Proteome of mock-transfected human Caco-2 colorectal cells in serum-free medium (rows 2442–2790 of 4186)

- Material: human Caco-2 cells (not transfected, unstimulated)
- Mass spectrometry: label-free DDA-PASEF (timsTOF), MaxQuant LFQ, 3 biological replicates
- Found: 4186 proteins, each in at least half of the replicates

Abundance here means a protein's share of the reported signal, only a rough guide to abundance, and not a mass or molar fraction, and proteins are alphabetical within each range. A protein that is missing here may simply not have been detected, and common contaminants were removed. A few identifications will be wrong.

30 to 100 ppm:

| gene | protein id |
| --- | --- |
| A1CF | Q9NQ94 |
| ABI2 | Q9NYB9 |
| ABR | Q12979 |
| ACBD6 | Q9BR61 |
| ACSF3 | Q4G176 |
| ACSS1 | Q9NUB1 |
| ACTR10 | Q9NZ32 |
| ADAR | P55265 |
| AK3 | Q9UIJ7 |
| AKAP8 | O43823 |
| AKTIP | Q9H8T0 |
| ALG2 | Q9H553 |
| ANKFY1 | Q9P2R3 |
| ANXA1 | P04083 |
| APPL2 | Q8NEU8 |
| ARHGAP8 | P85298 |
| ARID1A | O14497 |
| ASMTL | O95671 |
| ASS1 | P00966 |
| ATP5PO | P48047 |
| ATP6V0A1 | Q93050 |
| ATP6V1C1 | P21283 |
| BABAM1 | Q9NWV8 |
| BCL2L2/PABPN1 | Q92843 |
| BDH2 | Q9BUT1 |
| BLVRA | P53004 |
| BOP1 | Q14137 |
| BPHL | Q86WA6 |
| BRD4 | O60885 |
| BYSL | Q13895 |
| CASP2 | P42575 |
| CBLC | Q9ULV8 |
| CCDC22 | O60826 |
| CCDC43 | Q96MW1 |
| CCNH | P51946 |
| CD2BP2 | O95400 |
| CD99 | P14209 |
| CDC20 | Q12834 |
| CDC42 | P60953 |
| CDK12 | Q9NYV4 |
| CDK5RAP3 | Q96JB5 |
| CERS6 | Q6ZMG9 |
| CERT1 | Q9Y5P4 |
| CHAF1B | Q13112 |
| CHD1 | O14646 |
| CIAO1 | O76071 |
| CIAO2B | Q9Y3D0 |
| CLCN5 | P51795 |
| CLIP1 | P30622 |
| CLPTM1L | Q96KA5 |
| CLPX | O76031 |
| CNOT10 | Q9H9A5 |
| COG4 | Q9H9E3 |
| COMMD8 | Q9NX08 |
| COPG2 | Q9UBF2 |
| COX5A | P20674 |
| CPVL | Q9H3G5 |
| CRNKL1 | Q9BZJ0 |
| CSTF2 | P33240 |
| CTDP1 | Q9Y5B0 |
| CWC27 | Q6UX04 |
| CYP27A1 | Q02318 |
| DBR1 | Q9UK59 |
| DCAF7 | P61962 |
| DCK | P27707 |
| DCTD | P32321 |
| DCTN4 | Q9UJW0 |
| DCUN1D1 | Q96GG9 |
| DDRGK1 | Q96HY6 |
| DDX10 | Q13206 |
| DDX41 | Q9UJV9 |
| DECR2 | Q9NUI1 |
| DGAT1 | O75907 |
| DHRSX | Q8N5I4 |
| DIMT1 | Q9UNQ2 |
| DNAJC13 | O75165 |
| DNPH1 | O43598 |
| DOCK7 | Q96N67 |
| DOHH | Q9BU89 |
| DST | Q03001 |
| DUS3L | Q96G46 |
| DUSP12 | Q9UNI6 |
| EARS2 | Q5JPH6 |
| EIF4E2 | O60573 |
| ELMOD2 | Q8IZ81 |
| EMC1 | Q8N766 |
| EPS8 | Q12929 |
| ERGIC2 | Q96RQ1 |
| ETNK1 | Q9HBU6 |
| EXOC1 | Q9NV70 |
| EXOSC3 | Q9NQT5 |
| FABP5 | Q01469 |
| FADS1 | O60427 |
| FAHD1 | Q6P587 |
| FAM118B | Q9BPY3 |
| FAM3C | Q92520 |
| FAM83D | Q9H4H8 |
| FBXO30 | Q8TB52 |
| FN3KRP | Q9HA64 |
| FNBP1L | Q5T0N5 |
| FNTA | P49354 |
| FNTB | P49356 |
| FTSJ1 | Q9UET6 |
| FUCA1 | P04066 |
| GAK | O14976 |
| GATAD2B | Q8WXI9 |
| GBA1 | P04062 |
| GBE1 | Q04446 |
| GCHFR | P30047 |
| GCLC | P48506 |
| GINS1 | Q14691 |
| GMFB | P60983 |
| GNL3L | Q9NVN8 |
| GNS | P15586 |
| GSDME | O60443 |
| HAGH | Q16775 |
| HARS2 | P49590 |
| HECTD1 | Q9ULT8 |
| HEXA | P06865 |
| HGD | Q93099 |
| HGS | O14964 |
| HIF1AN | Q9NWT6 |
| HNF1A | P20823 |
| HP1BP3 | Q5SSJ5 |
| HSD17B8 | Q92506 |
| IKBIP | Q70UQ0 |
| INPP1 | P49441 |
| INPPL1 | O15357 |
| ITGA2 | P17301 |
| KIF3A | Q9Y496 |
| KIN | O60870 |
| LAMB3 | Q13751 |
| LLGL2 | Q6P1M3 |
| LPCAT1 | Q8NF37 |
| LPCAT2 | Q7L5N7 |
| LSM12 | Q3MHD2 |
| LSM3 | P62310 |
| LSR | Q86X29 |
| LTV1 | Q96GA3 |
| LYRM7 | Q5U5X0 |
| MAN2A1 | Q16706 |
| MEPCE | Q7L2J0 |
| METTL13 | Q8N6R0 |
| MICAL2 | O94851 |
| MICAL3 | Q7RTP6 |
| MMUT | P22033 |
| MOSPD2 | Q8NHP6 |
| MRPL12 | P52815 |
| MRPL46 | Q9H2W6 |
| MRPS27 | Q92552 |
| MRPS31 | Q92665 |
| MTIF2 | P46199 |
| MTPAP | Q9NVV4 |
| MVB12A | Q96EY5 |
| MYBBP1A | Q9BQG0 |
| MYCBP | Q99417 |
| MYL9 | P24844 |
| NAGK | Q9UJ70 |
| NAT10 | Q9H0A0 |
| NBN | O60934 |
| NCK1 | P16333 |
| NCOA3 | Q9Y6Q9 |
| NDC1 | Q9BTX1 |
| NDC80 | O14777 |
| NDUFAF4 | Q9P032 |
| NEMF | O60524 |
| NENF | Q9UMX5 |
| NF1 | P21359 |
| NFKB2 | Q00653 |
| NFU1 | Q9UMS0 |
| NHEJ1 | Q9H9Q4 |
| NOP9 | Q86U38 |
| NPTN | Q9Y639 |
| NSUN5 | Q96P11 |
| NT5C3A | Q9H0P0 |
| NT5DC2 | Q9H857 |
| NUCB2 | P80303 |
| NUDCD3 | Q8IVD9 |
| NUDT16L1 | Q9BRJ7 |
| NUDT19 | A8MXV4 |
| NUDT3 | O95989 |
| NUDT9 | Q9BW91 |
| NUP62 | P37198 |
| NUSAP1 | Q9BXS6 |
| NXN | Q6DKJ4 |
| OGA | O60502 |
| OGFOD1 | Q8N543 |
| ORC2 | Q13416 |
| OSBPL10 | Q9BXB5 |
| OTULINL | Q9NUU6 |
| PALM2AKAP2 | Q9Y2D5 |
| PCCA | P05165 |
| PCCB | P05166 |
| PDCD2L | Q9BRP1 |
| PDCL3 | Q9H2J4 |
| PECR | Q9BY49 |
| PELO | Q9BRX2 |
| PFDN4 | Q9NQP4 |
| PHYH | O14832 |
| PHYHIPL | Q96FC7 |
| PIGU | Q9H490 |
| PIK3R1 | P27986 |
| PLA2G12B | Q9BX93 |
| PLRG1 | O43660 |
| PLXNB2 | O15031 |
| PM20D2 | Q8IYS1 |
| PMVK | Q15126 |
| PNN | Q9H307 |
| PNPLA6 | Q8IY17 |
| PODXL | O00592 |
| POLG | P54098 |
| POLR1A | O95602 |
| POLR1E | Q9GZS1 |
| POLR2A | P24928 |
| POLR2C | P19387 |
| POMP | Q9Y244 |
| PPCS | Q9HAB8 |
| PPP2R5C | Q13362 |
| PPP4R3A | Q6IN85 |
| PPWD1 | Q96BP3 |
| PRIM1 | P49642 |
| PRKACA/PRKACB | P17612 |
| PRKAR1A | P10644 |
| PRPF38A | Q8NAV1 |
| PTCD3 | Q96EY7 |
| PTK2 | Q05397 |
| PTMS | P20962 |
| PTPN12 | Q05209 |
| PTTG1IP | P53801 |
| PUM2 | Q8TB72 |
| QNG1 | Q5T6V5 |
| QRSL1 | Q9H0R6 |
| RAB5B | P61020 |
| RABL6 | Q3YEC7 |
| RAD51AP1 | Q96B01 |
| RAD54L2 | Q9Y4B4 |
| RBM7 | Q9Y580 |
| RCN2 | Q14257 |
| REEP6 | Q96HR9 |
| RICTOR | Q6R327 |
| RINT1 | Q6NUQ1 |
| RIOK2 | Q9BVS4 |
| RMDN1 | Q96DB5 |
| RNASEH2B | Q5TBB1 |
| RNF214 | Q8ND24 |
| RNPS1 | Q15287 |
| RPIA | P49247 |
| RPP38 | P78345 |
| RPS6KB1 | P23443 |
| RPS6KB2 | Q9UBS0 |
| RRP15 | Q9Y3B9 |
| RTCA | O00442 |
| RTF1 | Q92541 |
| RUFY1 | Q96T51 |
| SAMD4B | Q5PRF9 |
| SAR1B | Q9Y6B6 |
| SCCPDH | Q8NBX0 |
| SDAD1 | Q9NVU7 |
| SEH1L | Q96EE3 |
| SH3BGRL | O75368 |
| SIGIRR | Q6IA17 |
| SIN3A | Q96ST3 |
| SKA1 | Q96BD8 |
| SKP2 | Q13309 |
| SLC46A1 | Q96NT5 |
| SLC4A1AP | Q9BWU0 |
| SMCHD1 | A6NHR9 |
| SMYD2 | Q9NRG4 |
| SMYD5 | Q6GMV2 |
| SNAP23 | O00161 |
| SNAPIN | O95295 |
| SNRPC | P09234 |
| SNRPG/SNRPGP15 | P62308 |
| SNTB2 | Q13425 |
| SNX27 | Q96L92 |
| SNX9 | Q9Y5X1 |
| SORT1 | Q99523 |
| SOWAHC | Q53LP3 |
| SOX9/SOX8 | P48436 |
| SPCS3 | P61009 |
| SPON1 | Q9HCB6 |
| SPRYD4 | Q8WW59 |
| SRA1 | Q9HD15 |
| SRC | P12931 |
| SSU72 | Q9NP77 |
| STAG2 | Q8N3U4 |
| STK38 | Q15208 |
| SYVN1 | Q86TM6 |
| TAB1 | Q15750 |
| TBC1D13 | Q9NVG8 |
| TBC1D5 | Q92609 |
| TEAD1 | P28347 |
| TELO2 | Q9Y4R8 |
| TERF2 | Q15554 |
| TERF2IP | Q9NYB0 |
| THOC6 | Q86W42 |
| TJP1 | Q07157 |
| TLE3 | Q04726 |
| TMEM161A | Q9NX61 |
| TMEM165 | Q9HC07 |
| TMEM179B | Q7Z7N9 |
| TMEM205 | Q6UW68 |
| TMEM245 | Q9H330 |
| TMX3 | Q96JJ7 |
| TOLLIP | Q9H0E2 |
| TP53BP1 | Q12888 |
| TPD52 | P55327 |
| TRAPPC4 | Q9Y296 |
| TRIM2 | Q9C040 |
| TRIM33 | Q9UPN9 |
| TRIM66 | O15016 |
| TRIM71 | Q2Q1W2 |
| TRIP6 | Q15654 |
| TRMT11 | Q7Z4G4 |
| TRMT5 | Q32P41 |
| TSPAN6 | O43657 |
| TTC38 | Q5R3I4 |
| TUBGCP3 | Q96CW5 |
| UBQLN2 | Q9UHD9 |
| UFSP2 | Q9NUQ7 |
| UNG | P13051 |
| UPF2 | Q9HAU5 |
| USP24 | Q9UPU5 |
| UTP20 | O75691 |
| VAC14 | Q08AM6 |
| VAMP7 | P51809 |
| VPS16 | Q9H269 |
| VPS28 | Q9UK41 |
| VPS33A | Q96AX1 |
| VPS50 | Q96JG6 |
| VPS52 | Q8N1B4 |
| VRK1 | Q99986 |
| WAPL | Q7Z5K2 |
| WASF2 | Q9Y6W5 |
| WASHC4 | Q2M389 |
| WASL | O00401 |
| WDR55 | Q9H6Y2 |
| WDR74 | Q6RFH5 |
| WNK1 | Q9H4A3 |
| XAB2 | Q9HCS7 |
| XPO4 | Q9C0E2 |
| XPO6 | Q96QU8 |
| YIPF5 | Q969M3 |
| YY1 | P25490 |
| ZC3HC1 | Q86WB0 |
| ZFP36L2 | P47974 |
| ZMYM3 | Q14202 |
| ZNF787 | Q6DD87 |
| ZNF830 | Q96NB3 |